# LYPLAL1 (lysophospholipase-like 1), Sus scrofa

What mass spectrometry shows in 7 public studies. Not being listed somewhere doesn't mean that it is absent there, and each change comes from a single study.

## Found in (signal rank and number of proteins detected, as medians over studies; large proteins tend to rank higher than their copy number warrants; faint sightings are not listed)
- heart  rank 1600 of 2400 (1 study)
- right ventricle  rank 2400 of 5000 (1 study)
- liver  rank 2500 of 5600 (1 study)
- right atrium  rank 2600 of 5200 (1 study)
- left atrium  rank 2600 of 5200 (1 study)
- pituitary gland  rank 3100 of 6400 (1 study)
- left ventricle  rank 2900 of 5000 (1 study)
- caudate nucleus  rank 3400 of 5100 (1 study)
- lung  rank 3800 of 6100 (1 study)
- pancreatic ductal organoids  rank 4600 of 8300 (1 study)